Macaca mulatta PRKCA, Protein kinase C [H9EMT3]

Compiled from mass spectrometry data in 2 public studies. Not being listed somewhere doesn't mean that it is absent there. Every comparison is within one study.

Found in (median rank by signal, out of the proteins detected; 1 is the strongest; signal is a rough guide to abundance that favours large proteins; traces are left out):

hippocampus; no. 820 of 5800 (1 study)
frontal pole; no. 1000 of 6000 (1 study)
primary visual cortex; no. 470 of 1200 (1 study)
entorhinal cortex; no. 520 of 1300 (1 study)
supramarginal gyrus; no. 1200 of 6200 (1 study)
superior temporal gyrus; no. 1200 of 6000 (1 study)
hypothalamus; no. 1400 of 6100 (1 study)
pituitary gland; no. 2000 of 7200 (1 study)
spleen; no. 2000 of 6400 (1 study)
pancreas; no. 2000 of 5300 (1 study)
duodenum; no. 2400 of 5900 (1 study)
lung; no. 2500 of 6200 (1 study)
cecum; no. 2600 of 6500 (1 study)
ileocecum; no. 2400 of 5300 (1 study)
uterus; no. 2400 of 4800 (1 study)
femoral vein; no. 2100 of 3300 (1 study)
carotid artery; no. 3000 of 4500 (1 study)
adrenal gland; no. 4500 of 7100 (1 study)